## Tmed9 (Transmembrane emp24 domain-containing protein 9), Rattus norvegicus

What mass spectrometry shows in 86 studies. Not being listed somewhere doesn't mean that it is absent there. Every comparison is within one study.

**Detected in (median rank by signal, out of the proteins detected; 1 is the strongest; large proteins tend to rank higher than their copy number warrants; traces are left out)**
• submandibular gland | rank 100 of 4700 (1 study)
• prostate | rank 250 of 3900 (1 study)
• bone marrow mesenchymal stromal cells | rank 440 of 7300 (1 study)
• INS-1E cells | rank 530 of 10000 (1 study)
• glomerulus | rank 510 of 6200 (1 study)
• biotube graft | rank 270 of 1600 (1 study)
• blood | rank 280 of 1400 (1 study)
• cortical neurons | rank 540 of 4700 (1 study)
• oligodendrocyte precursor cells | rank 500 of 3400 (1 study)
• atrial cardiomyocytes | rank 570 of 4400 (1 study)
• Sertoli cells | rank 600 of 4400 (1 study)
• primary hepatocytes | rank 430 of 2200 (1 study)
• lung | rank 640 of 3900 (2 studies, 540 to 740)
• spleen | rank 530 of 2600 (1 study)
• astrocytes | rank 510 of 2200 (2 studies, 420 to 610)
• periodontal ligament | rank 270 of 600 (1 study)
• liver | rank 640 of 3300 (13 studies, middle half 500 to 920)
• R28 cells | rank 730 of 4200 (1 study)
• kidney tubules | rank 880 of 5900 (1 study)
• INS-1 832/13 cells | rank 660 of 3200 (1 study)
• NR8383 cells | rank 710 of 3700 (2 studies, 630 to 780)
• cardiomyocytes | rank 750 of 3500 (4 studies, 320 to 1800)
• cardiac fibroblasts | rank 680 of 2800 (1 study)
• kidney | rank 970 of 5100 (5 studies, 770 to 1200)
• cultured neuronal cells | rank 1100 of 6300 (1 study)
• cochlea | rank 640 of 2000 (1 study)
• spermatocytes | rank 950 of 4300 (1 study)
• C6 cells | rank 480 of 1100 (2 studies, 430 to 520)
• skeletal muscle | rank 790 of 2600 (2 studies, 740 to 840)
• spermatids | rank 1100 of 4200 (1 study)
• testis | rank 990 of 3000 (4 studies, 650 to 1600)
• RCS cells | rank 1000 of 3400 (1 study)
• heart primordium | rank 1700 of 7200 (1 study)
• INS-1 cells | rank 1400 of 5000 (1 study)
• primitive heart tube | rank 1700 of 7100 (1 study)
• ovary | rank 1000 of 2400 (1 study)
• NR8383 macrophages | rank 740 of 1300 (1 study)
• cardiomyocyte-neuron co-culture | rank 1000 of 2500 (1 study)
• PC12 cells | rank 1300 of 3600 (1 study)
• trigeminal ganglion | rank 1500 of 4800 (1 study)
• cerebellum molecular layer | rank 1800 of 5100 (1 study)
• left atrium | rank 1900 of 5600 (1 study)
• cerebellar white matter | rank 1800 of 4900 (1 study)
• right atrium | rank 2000 of 5700 (1 study)
• heart left ventricle | rank 1500 of 3300 (2 studies, 1300 to 1800)
• left ventricle | rank 2000 of 5400 (1 study)
• frontal cortex | rank 2100 of 5800 (2 studies, 1000 to 3100)
• heart ventricle | rank 1300 of 2100 (1 study)
• lateral septum | rank 1700 of 3800 (1 study)
• brain | rank 1600 of 3300 (7 studies, 620 to 2100)
• heart | rank 1900 of 4400 (7 studies, 890 to 2500)
• spinal cord | rank 2200 of 5500 (4 studies, 860 to 4100)
• cerebral cortex | rank 1900 of 3900 (1 study)
• thymus | rank 2000 of 3800 (1 study)
• neurointermediate lobe of pituitary | rank 2900 of 7400 (2 studies, 1800 to 4000)
• hippocampus | rank 2600 of 5600 (5 studies, 1200 to 3600)
• right ventricle | rank 2700 of 5300 (1 study)
• nucleus accumbens | rank 3000 of 5900 (2 studies, 2600 to 3500)
• medial amygdala | rank 3000 of 4500 (1 study)

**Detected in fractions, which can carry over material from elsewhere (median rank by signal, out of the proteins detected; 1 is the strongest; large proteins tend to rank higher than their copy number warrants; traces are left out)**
• NCI-H358 cells in decellularized lung scaffold, extracellular matrix extract (Homo sapiens with Rattus norvegicus) | rank 100 of 3000 (1 study)
• liver, microsomes | rank 160 of 5400 (1 study)
• INS-1E cells, membranes | rank 250 of 9300 (1 study)
• L6 myoblasts, membranes | rank 370 of 6200 (1 study)
• cardiomyocytes, membranes and myofilaments | rank 310 of 1500 (1 study)
• INS-1E cells, nucleus | rank 970 of 9300 (1 study)
• spermatids, manchette | rank 450 of 1700 (1 study)

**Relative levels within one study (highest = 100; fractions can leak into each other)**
• liver 100, lung 46, spleen 41, testis 39, down to brain 18
• fractions of INS-1E cells: membranes 100, whole 44, nucleus 32, cytoplasm 1

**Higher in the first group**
• angiotumoroid (tumor cells plus microvascular fragments) vs tumor cell spheroid — angiotumoroids of primary rat breast tumor cells co-cultured with adipose-derived microvascular fragments in low-attachment culture vs spheroids of primary rat breast tumor cells grown in low-attachment culture — 1.7-fold (n=4)

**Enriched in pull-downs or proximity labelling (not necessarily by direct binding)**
• UV crosslinking vs no UV, after pacSph labelling — streptavidin pull-downs of pacSph-labelled sphingolipid-protein complexes from Sgpl1-knockout rat Ins1E cells — 6.3-fold (n=4, technical repeats)

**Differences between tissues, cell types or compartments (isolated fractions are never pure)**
• brain vs liver — Rattus norvegicus — 3-fold lower (n=3)
• cytoplasm vs total lysate — Rattus norvegicus INS-1E cells — 47-fold lower (n=3)
• membrane fraction vs total lysate — Rattus norvegicus INS-1E cells — 1.9-fold higher (n=3)
• kidney vs liver — Rattus norvegicus — 2.1-fold lower (n=3)
• liver vs brain — Rattus norvegicus — 5.3-fold higher (n=8, technical repeats)
• skeletal muscle vs liver, both fresh frozen — Rattus norvegicus — 4.8-fold lower (n=4)
• right atrium vs right ventricle — heart tissue of rats — 1.9-fold higher (n=3)
• testis vs liver, both fresh frozen — Rattus norvegicus — 2.4-fold lower (n=4)